Caenorhabditis elegans C26F1.3 (Uncharacterized protein C26F1.3) [Q18232]

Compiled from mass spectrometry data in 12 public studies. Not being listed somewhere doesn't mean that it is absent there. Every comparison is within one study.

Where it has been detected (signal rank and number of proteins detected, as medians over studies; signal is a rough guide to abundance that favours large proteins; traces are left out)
gonad — no. 1500 of 2500 (1 study)
L4 larva — no. 2600 of 6000 (1 study)
whole animal — no. 2400 of 4300 (1 study)
young adult — no. 3100 of 5200 (2 studies, 2900 to 3300)
whole organism — no. 3300 of 5100 (3 studies, 2900 to 3500)
whole body — no. 3400 of 5100 (3 studies, 2500 to 3500)

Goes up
whole adult Caenorhabditis elegans worms fed E. coli HT115 | ncl-1 RNAi vs control RNAi at adult day 6 | 1.5x (n=5)
whole adult Caenorhabditis elegans worms fed E. coli HT115 | ncl-1 RNAi vs control RNAi at adult day 12 | 2x (n=5)

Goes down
insoluble protein aggregates from Caenorhabditis elegans | day 6 vs day 0, wild type | quantified only in wt D0 (n=3)
whole adult Caenorhabditis elegans worms fed E. coli HT115 | adult day 12 vs adult day 2, both control RNAi | 1.9x (n=5)

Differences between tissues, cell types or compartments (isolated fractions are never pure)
Caenorhabditis elegans | gonad vs intestine, tissue pooled from five worms | 2.7x higher (n=4)